# CHLRE_01g004500v5 (Aconitase/3-isopropylmalate dehydratase large subunit alpha/beta/alpha domain-containing protein), Chlamydomonas reinhardtii

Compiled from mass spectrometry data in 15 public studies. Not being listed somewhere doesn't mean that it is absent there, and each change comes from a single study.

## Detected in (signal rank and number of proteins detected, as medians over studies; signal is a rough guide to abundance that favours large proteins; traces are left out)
cultured cells	no. 290 of 2600 (12 studies, middle half 210 to 400)

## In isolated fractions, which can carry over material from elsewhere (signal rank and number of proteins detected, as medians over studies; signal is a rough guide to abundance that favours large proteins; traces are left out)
cilia	no. 160 of 1100 (1 study)
cultured cells, thylakoids	no. 500 of 2200 (1 study)

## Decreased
Chlamydomonas reinhardtii CC-4349 cells grown photoautotrophically | very low CO2 (24 h) vs high CO2, in wild type | 2.1× (n=6)
Chlamydomonas reinhardtii CC-4349 cells grown photoautotrophically | very low CO2 (24 h) vs high CO2, in CP12 deletion mutant | 2.3× (n=6)

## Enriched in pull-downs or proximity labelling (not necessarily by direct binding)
anti-HA pull-downs of plastid ribosomes (uL5c-HA) from Chlamydomonas reinhardtii CC-1690 cells vs anti-HA pull-downs from Chlamydomonas reinhardtii CC-1690 cells without HA-tagged protein | uL5c-HA pull-down vs untagged control, both at 25 °C | 10× (n=3)
anti-HA pull-downs of plastid ribosomes (uL5c-HA) from Chlamydomonas reinhardtii CC-1690 cells vs anti-HA pull-downs from Chlamydomonas reinhardtii CC-1690 cells without HA-tagged protein | uL5c-HA pull-down vs untagged control, both after 15 min at 40 °C | 6.9× (n=3)
anti-HA pull-downs of plastid ribosomes (uL5c-HA) from Chlamydomonas reinhardtii CC-1690 cells vs anti-HA pull-downs from Chlamydomonas reinhardtii CC-1690 cells without HA-tagged protein | uL5c-HA pull-down vs untagged control, both after 180 min at 40 °C | 21× (n=3)